ACYP2 Acylphosphatase-2, Bos taurus

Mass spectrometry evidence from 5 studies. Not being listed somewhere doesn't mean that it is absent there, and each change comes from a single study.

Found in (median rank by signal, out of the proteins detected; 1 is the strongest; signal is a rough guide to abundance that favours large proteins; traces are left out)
skeletal muscle  rank 170 of 590 (2 studies, 160 to 170)
longissimus thoracis muscle  rank 210 of 600 (1 study)
arcuate nucleus  rank 2800 of 4300 (1 study)

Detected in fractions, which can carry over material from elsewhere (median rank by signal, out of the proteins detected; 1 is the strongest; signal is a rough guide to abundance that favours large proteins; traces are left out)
heart, mitochondria  rank 690 of 3500 (1 study)